## Urea

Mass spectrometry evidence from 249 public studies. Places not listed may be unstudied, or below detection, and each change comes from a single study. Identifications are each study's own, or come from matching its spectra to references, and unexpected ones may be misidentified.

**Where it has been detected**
* blood plasma (Homo sapiens) | 35 studies
* blood serum (Mus musculus) | 21 studies
* liver (Mus musculus) | 17 studies
* blood serum (Homo sapiens) | 14 studies
* blood plasma (Mus musculus) | 10 studies
* urine (Homo sapiens) | 6 studies
* heart (Mus musculus) | 6 studies
* gastrocnemius muscle (Mus musculus) | 5 studies
* cecal contents (Mus musculus) | 5 studies
* liver (Rattus norvegicus) | 5 studies
* cerebrospinal fluid (Homo sapiens) | 4 studies
* brain (Mus musculus) | 4 studies
* skeletal muscle (Mus musculus) | 4 studies
* cultured cells (Saccharomyces cerevisiae) | 4 studies
* liver (Homo sapiens) | 3 studies
* saliva (Homo sapiens) | 3 studies
* MDA-MB-231 cells (Homo sapiens) | 3 studies
* lung (Mus musculus) | 3 studies
* feces (Mus musculus) | 3 studies
* bone marrow-derived macrophages (Mus musculus) | 3 studies
* blood plasma (Rattus norvegicus) | 3 studies
* skeletal muscle (Bos taurus) | 2 studies
* cultured cells (Escherichia coli) | 2 studies
* MDA-MB-468 cells (Homo sapiens) | 2 studies
* red blood cells (Homo sapiens) | 2 studies
* HEK293T cells (Homo sapiens) | 2 studies
* leaf (Lactuca sativa) | 2 studies
* kidney (Mus musculus) | 2 studies
* blood (Mus musculus) | 2 studies
* small intestine contents (Mus musculus) | 2 studies
* heart (Rattus norvegicus) | 2 studies
* blood serum (Rattus norvegicus) | 2 studies
* right ventricle (Rattus norvegicus) | 2 studies
* cultured cells (Acinetobacter johnsonii) | 1 study
* cultured cells (Acinetobacter radioresistens) | 1 study
* bulb (Allium sativum) | 1 study
* root (Amaranthus caudatus) | 1 study
* shoot (Arabidopsis thaliana) | 1 study
* seedling shoots (Arabidopsis thaliana) | 1 study
* inflorescence (Arabidopsis thaliana) | 1 study
* leaf (Arabidopsis thaliana) | 1 study
* root (Arabidopsis thaliana) | 1 study
* cultured cells (Auxenochlorella protothecoides) | 1 study
* cultured cells (Bacillus subtilis) | 1 study
* blood serum (Bos indicus) | 1 study
* blood plasma (Bos taurus) | 1 study
* uterine fluid (Bos taurus) | 1 study
* leaf (Brassica nigra) | 1 study
* cultured cells (Breviolum minutum) | 1 study
* whole animal (Caenorhabditis elegans) | 1 study
* duodenum (Canis lupus familiaris) | 1 study
* ileum (Canis lupus familiaris) | 1 study
* biceps femoris muscle (Canis lupus familiaris) | 1 study
* long digital extensor muscle (Canis lupus familiaris) | 1 study
* MDCK cells (Canis lupus familiaris) | 1 study
* whole larvae (Centroptilum triangulifer) | 1 study
* embryo (Danio rerio) | 1 study
* whole body (Drosophila melanogaster) | 1 study
* head (Drosophila melanogaster) | 1 study
* larva (Duponchelia fovealis) | 1 study
* larva (Duponchelia fovealis with Beauveria bassiana) | 1 study
* feces (Felis catus) | 1 study
* fruit (Fragaria x ananassa) | 1 study
* cultured cells (Fusobacterium nucleatum) | 1 study
* cultured cells (Haemophilus influenzae) | 1 study
* breast (Homo sapiens) | 1 study
* scalp (Homo sapiens) | 1 study
* armpit skin surface (Homo sapiens) | 1 study
* prostate (Homo sapiens) | 1 study
* PC-3 cells (Homo sapiens) | 1 study
* K562 cells (Homo sapiens) | 1 study
* foreskin (Homo sapiens) | 1 study
* breast milk (Homo sapiens) | 1 study
* blood serum (Homo sapiens with Plasmodium falciparum) | 1 study
* feces (Homo sapiens) | 1 study
* hPSC-derived Schwann cells (Homo sapiens) | 1 study
* BIN-67 cells (Homo sapiens) | 1 study
* amniotic fluid (Homo sapiens) | 1 study
* cerebellum (Homo sapiens) | 1 study
* inferior temporal gyrus (Homo sapiens) | 1 study
* peripheral blood mononuclear cells (Homo sapiens) | 1 study
* tumor-associated myeloid cells (Homo sapiens) | 1 study
* esophagus (Homo sapiens) | 1 study
* rectal tumor (Homo sapiens) | 1 study
* glioblastoma cells (Homo sapiens) | 1 study
* JHOC-5 cells (Homo sapiens) | 1 study
* BT-474 cells (Homo sapiens) | 1 study
* CAL-120 cells (Homo sapiens) | 1 study
* HCC1806 cells (Homo sapiens) | 1 study
* Hs 578T cells (Homo sapiens) | 1 study
* MCF7 cells (Homo sapiens) | 1 study
* SUM159PT cells (Homo sapiens) | 1 study
* A549 cells (Homo sapiens) | 1 study
* MIA PaCa-2 cells (Homo sapiens) | 1 study
* HEK293 cells (Homo sapiens) | 1 study
* blood (Homo sapiens) | 1 study
* red blood cells (Homo sapiens with Babesia divergens) | 1 study
* A-498 cells (Homo sapiens) | 1 study
* UMRC-2 cells (Homo sapiens) | 1 study
* UMRC-6 cells (Homo sapiens) | 1 study
* liver (Macaca fascicularis) | 1 study
* hepatic portal vein serum (Macaca fascicularis) | 1 study
* fruit (Malus domestica) | 1 study
* pupa (Megachile rotundata) | 1 study
* brain (Mesocricetus auratus) | 1 study
* juvenile (Metacarcinus magister) | 1 study
* blood plasma (Mirounga angustirostris) | 1 study
* cultured cells (Mortierella alpina) | 1 study
* gut (Mus musculus) | 1 study
* hindbrain (Mus musculus) | 1 study
* heart left ventricle (Mus musculus) | 1 study
* cecal contents (Mus musculus with Clostridioides difficile) | 1 study
* quadriceps muscle (Mus musculus) | 1 study
* soleus muscle (Mus musculus) | 1 study
* blood serum (Mus musculus with Pseudomonas aeruginosa) | 1 study
* C2C12 myoblasts (Mus musculus) | 1 study
* cecal contents (Mus musculus with Clostridium sporogenes) | 1 study
* feces (Mus musculus with Clostridium sporogenes) | 1 study
* urine (Mus musculus) | 1 study
* cecal contents (Mus musculus with Bacteroides thetaiotaomicron with Clostridium sporogenes with Escherichia coli) | 1 study
* cecal contents (Mus musculus with Bacteroides thetaiotaomicron with Clostridium sporogenes with Escherichia coli with Clostridioides difficile) | 1 study
* blood plasma (Mus musculus with Plasmodium chabaudi) | 1 study
* brown adipose tissue (Mus musculus) | 1 study
* cecum (Mus musculus with Escherichia coli) | 1 study
* hematopoietic stem and progenitor cells (Mus musculus) | 1 study
* cecum (Mus musculus) | 1 study
* cecum (Mus musculus with microbial community) | 1 study
* heart ventricle (Mus musculus) | 1 study
* subcutaneous adipose tissue (Mus musculus) | 1 study
* cerebral cortex (Mus musculus) | 1 study
* microglia (Mus musculus) | 1 study
* tumor-associated myeloid cells (Mus musculus) | 1 study
* cecal contents (Mus musculus with Eggerthella lenta) | 1 study
* large intestine contents (Mus musculus) | 1 study
* large intestine contents (Mus musculus with Eggerthella lenta) | 1 study
* small intestine contents (Mus musculus with Eggerthella lenta) | 1 study
* colon mucosa (Mus musculus) | 1 study
* stomach contents (Mus musculus) | 1 study
* proximal small intestine contents (Mus musculus) | 1 study
* mid small intestine contents (Mus musculus) | 1 study
* bronchoalveolar lavage fluid (Mus musculus) | 1 study
* MPNST cell lines (Mus musculus) | 1 study
* T cells (Mus musculus) | 1 study
* leaf (Ocimum basilicum) | 1 study
* skeletal muscle (Oryctolagus cuniculus) | 1 study
* caryopsis (Oryza sativa) | 1 study
* grain (Oryza sativa) | 1 study
* whole plant (Oryza sativa) | 1 study
* leaf (Panicum maximum) | 1 study
* leaf (Populus tremula x Populus tremuloides) | 1 study
* acorn (Quercus ilex) | 1 study
* leaf (Quercus ilex) | 1 study
* root (Quercus ilex) | 1 study
* brain (Rattus norvegicus) | 1 study
* duodenum (Rattus norvegicus) | 1 study
* ileum (Rattus norvegicus) | 1 study
* placenta (Rattus norvegicus) | 1 study
* hippocampus (Rattus norvegicus) | 1 study
* H9c2 cells (Rattus norvegicus) | 1 study
* esophageal epithelium (Rattus norvegicus) | 1 study
* cerebrospinal fluid (Rattus norvegicus) | 1 study
* cerebral cortex (Rattus norvegicus) | 1 study
* cultured cells (Salmonella enterica) | 1 study
* cultured cells (Salmonella enterica subsp. enterica serovar Typhimurium) | 1 study
* ovary (Solanum lycopersicum) | 1 study
* fruit (Solanum lycopersicum) | 1 study
* cultured cells (Staphylococcus aureus) | 1 study
* cultured cells (Streptococcus gordonii) | 1 study
* cultured cells (Streptococcus mutans) | 1 study
* cultured cells (Streptococcus oralis) | 1 study
* feces (Sus scrofa) | 1 study
* feces (Sus scrofa with Escherichia coli) | 1 study
* liver (Sus scrofa) | 1 study
* cultured cells (Symbiodinium microadriaticum) | 1 study
* seed (Vigna unguiculata) | 1 study
* wine (Vitis vinifera) | 1 study
* kernel (Zea mays) | 1 study
* gut (microbial community with Mus musculus) | 1 study
* small intestine contents (microbial community with Mus musculus) | 1 study
* feces (microbial community with Mus musculus) | 1 study
* feces (microbial community with Homo sapiens) | 1 study

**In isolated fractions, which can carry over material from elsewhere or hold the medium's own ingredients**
* HL-1 cells, culture medium (Mus musculus) | 2 studies
* cultured cells, culture medium (Acinetobacter johnsonii) | 1 study
* cultured cells, culture medium (Acinetobacter radioresistens) | 1 study
* leaf, apoplastic fluid (Arabidopsis thaliana) | 1 study
* cultured cells, culture medium (Eggerthella lenta) | 1 study
* cultured cells, culture medium (Escherichia coli) | 1 study
* cardiac fibroblasts, culture medium (Homo sapiens) | 1 study
* BT-474 cells, culture medium (Homo sapiens) | 1 study
* erythrocyte culture medium, culture medium (Homo sapiens) | 1 study
* erythrocyte culture medium, culture medium (Homo sapiens with Babesia divergens) | 1 study
* culture medium (Mus musculus) | 1 study

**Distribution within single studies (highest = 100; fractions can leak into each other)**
* Canis lupus familiaris: duodenum 100, ileum 23, rectum 2, colon 2

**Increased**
* Plasmodium falciparum malaria vs before infection, in serum of children: 1.5× (n=99)
* LPS (24 h) vs untreated, in wild type, in mouse bone marrow-derived macrophages: 1.9× (n=5)
* LPS (24 h) vs untreated, in Nos2 knockout, in mouse bone marrow-derived macrophages: 1.9× (n=5)
* HIP human amylin transgenic vs wild type, in brain of 1-year-old rats: 2.1× (n=10)
* 40 uM Fasnall plus 5 mM dimethylmalonate vs 40 uM Fasnall alone, in human BT-474 breast cancer cells (intracellular metabolites): 1.7× (n=3)
* streptomycin treatment vs untreated, in cecal contents of adult C57BL/6 mice: 59× (n=4)
* 30 h after C. difficile challenge vs before challenge, in cecal content of cefoperazone-treated adult C57BL/6 mice: 9.4× (n=7)
* amoxicillin vs vehicle, in luminal contents of the cecum of C57BL/6 mice: 60× (n=6)
* amoxicillin vs vehicle, in luminal contents of the colon of C57BL/6 mice: 36× (n=5)
* LPM virulence-inducing medium (4 h) vs LB rich medium, in Salmonella Typhimurium ATCC 14028 cells grown in Luria-Bertani medium: 3.3× (n=3)
* VISA mutant 2 vs parent strain MM66, in cells of Staphylococcus aureus hVISA strain MM66: 1.8× (n=3)
* 5% D-tagatose vs no D-tagatose, both with 0.2% glucose, in Streptococcus gordonii DL1 cells grown in chemically defined medium with 0.2% glucose: 3.7× (n=4)
* amoxicillin vs vehicle, in luminal contents of the distal small intestine of C57BL/6 mice: 170× (n=6)
* clindamycin with synbiotic (days 26-28) vs baseline, in feces of healthy adult domestic shorthair cats: 14× (n=8)
* clindamycin with synbiotic (end of 21-day treatment) vs baseline, in feces of healthy adult domestic shorthair research cats: 7.9× (n=7)
* human amylin transgenic (HIP) vs wild type, in heart tissue of 1-year-old rats: 3.1× (n=8)
* human amylin transgenic (HIP) vs wild type, in liver of 1-year-old rats: 2.2× (n=10)
* Pseudomonas aeruginosa sepsis (18 h) vs saline infusion, in liver of pigs: 2.4× (n=9)
* amoxicillin vs vehicle, in luminal contents of the mid small intestine of C57BL/6 mice: 40× (n=6)
* monocrotaline with vehicle vs control, in right ventricular free wall of adult male rats: 1.5× (n=10)
* 35 °C vs 25 °C germination, both dark and 80% water, in seeds of cowpea (Vigna unguiculata): 2.1× (n=3)

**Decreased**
* amlodipine vs DMSO vehicle, in human A549 lung adenocarcinoma cells: 1.5× (n=12)
* 4 days after weaning vs at weaning, in calm female calves, in serum of Brahman calves: 1.7× (n=5)
* 10 mM dimethylmalonate vs untreated, in human BT-474 breast cancer cells: 2.4× (n=3)
* 20 mM dimethylmalonate vs untreated, in human BT-474 breast cancer cells: 4.3× (n=3)
* 0.05 µM rotenone vs untreated (24 h), in culture medium of human BT-474 breast cancer cells: 1.5× (n=3)
* 1 µM rotenone vs untreated (24 h), in culture medium of human BT-474 breast cancer cells: 1.5× (n=3)
* 40 µM rotenone vs untreated (24 h), in culture medium of human BT-474 breast cancer cells: 1.6× (n=3)
* 5 µM Fasnall vs vehicle, in human BT-474 breast cancer cells: 1.8× (n=3)
* 10 µM Fasnall vs vehicle, in human BT-474 breast cancer cells: 1.7× (n=3)
* 20 µM Fasnall vs vehicle, in human BT-474 breast cancer cells: 2.1× (n=3)
* 40 µM Fasnall vs vehicle, in human BT-474 breast cancer cells: 2.3× (n=3)
* 5 uM Fasnall vs untreated, in human BT-474 breast cancer cells (intracellular metabolites): 2.3× (n=3)
* 40 uM Fasnall vs untreated, in human BT-474 breast cancer cells (intracellular metabolites): 2.4× (n=3)
* concanamycin A vs DMSO, wild-type, in Saccharomyces cerevisiae cells grown in YPAD medium: 3× (n=4)
* rapamycin vs DMSO, wild-type, in Saccharomyces cerevisiae cells grown in YPAD medium: 9.9× (n=4)
* rapamycin vs DMSO, gem1 knockout, in Saccharomyces cerevisiae cells grown in YPAD medium: 2.7× (n=4)
* 6 h after SAM withdrawal vs 0 h, in SAM1 SAM2 double-knockout Saccharomyces cerevisiae cells (CEN.PK): 4× (n=3)
* paclitaxel (24 h) vs untreated, in human HCT-116 colorectal cancer cells: 1.5× (n=4)
* drought for 12 days vs well-watered, wild type, in rosette leaves of 3-week-old Arabidopsis thaliana Col-0 (DR5 line) plants: 50× (n=5)
* drought for 12 days vs well-watered, hda6 mutant, in rosette leaves of 3-week-old Arabidopsis thaliana Col-0 (DR5 line) plants: 37× (n=5)
* drought for 14 days vs well-watered, hda6 mutant, in rosette leaves of 3-week-old Arabidopsis thaliana Col-0 (DR5 line) plants: 3.3× (n=4)
* melanized pupae vs red-eye pupae, in whole pupae of the alfalfa leafcutting bee Megachile rotundata: 1.5× (n=20)
* SC144 vs vehicle, both in monocrotaline rats, in right ventricular free wall of adult male rats: 1.7× (n=10)
* soaked 5 h vs control (unsoaked) seeds, in seeds of cowpea (Vigna unguiculata): 10× (n=3)
* radiation plus nanoparticle therapy vs radiation alone, in Gr1-positive tumor-associated myeloid cells isolated by magnetic beads from brain tumors of glioma-bearing mice: 2× (n=3)
* fasting for 4 hours vs fed ad libitum, in whole Caenorhabditis elegans worms: 2× (n=3)

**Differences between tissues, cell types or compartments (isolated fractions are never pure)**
* colon vs ileum, in intestinal contents of healthy adult dogs: 6.1× lower (n=6)
* ileum vs duodenum, in intestinal contents of healthy adult dogs: 4.4× lower (n=6)